Title: PNPase (Polyribonucleotide nucleotidyltransferase), Drosophila melanogaster

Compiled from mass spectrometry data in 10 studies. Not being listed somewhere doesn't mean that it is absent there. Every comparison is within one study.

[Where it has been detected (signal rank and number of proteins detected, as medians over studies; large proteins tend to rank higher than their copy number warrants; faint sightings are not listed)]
flight muscle | no. 1200 of 2200 (1 study)
embryo | no. 1100 of 1600 (1 study)
whole body | no. 2000 of 4300 (2 studies, 1100 to 3000)
testis | no. 2500 of 5700 (1 study)
larva | no. 3000 of 5100 (2 studies)
S2R+ cells | no. 2800 of 4200 (1 study)
prepupa | no. 3700 of 6900 (1 study)

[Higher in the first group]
P. entomophila infection (16 h) vs uninfected [dissected guts of adult male Drosophila melanogaster]: 1.7× (n=5)
P. entomophila infection (16 h) vs uninfected [dissected guts of adult female Drosophila melanogaster]: 1.8× (n=5)

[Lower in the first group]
salm knockdown vs wild type [indirect flight muscles of adult Drosophila melanogaster]: 2× (n=2)

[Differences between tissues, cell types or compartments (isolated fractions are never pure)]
jump muscle vs flight muscle [Drosophila melanogaster]: 5× lower (n=2)